# C4B63_45g211 (Putative acyl-CoA dehydrogenase, mitochondrial), Trypanosoma cruzi

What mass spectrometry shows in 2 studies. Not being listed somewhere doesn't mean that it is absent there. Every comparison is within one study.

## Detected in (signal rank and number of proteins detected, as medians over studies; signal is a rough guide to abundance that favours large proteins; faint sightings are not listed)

* trypomastigotes	rank 1100 of 2300 (1 study)
* cultured cells	rank 1600 of 3200 (1 study)

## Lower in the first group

* metacyclic trypomastigotes vs epimastigotes [Trypanosoma cruzi Sylvio X10 metacyclic trypomastigotes purified from culture vs Trypanosoma cruzi Sylvio X10 epimastigotes from axenic culture]: 1.8-fold (n=4)
* amastigotes vs epimastigotes [Trypanosoma cruzi Sylvio X10 amastigotes purified from infected H9-C2 cardiomyocyte cultures vs Trypanosoma cruzi Sylvio X10 epimastigotes from axenic culture]: 2.6-fold (n=4)
* cell-derived trypomastigotes vs epimastigotes [Trypanosoma cruzi Sylvio X10 cell culture-derived trypomastigotes from infected H9-C2 cardiomyocyte cultures vs Trypanosoma cruzi Sylvio X10 epimastigotes from axenic culture]: 2-fold (n=4)